B4DZE5 – DNA-directed RNA polymerase in Homo sapiens

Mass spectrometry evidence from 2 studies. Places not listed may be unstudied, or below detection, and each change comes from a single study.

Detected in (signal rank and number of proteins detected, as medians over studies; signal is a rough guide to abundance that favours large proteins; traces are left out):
- KCNR cells: rank 2100 of 8700 (1 study)
- MAST109 cells: rank 2600 of 8700 (1 study)
- Mast97 cells: rank 2700 of 8700 (1 study)

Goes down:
- 25 µM mitragynine (24 h) vs DMSO vehicle — human HT-29 colorectal adenocarcinoma cells — 1.6× (n=5)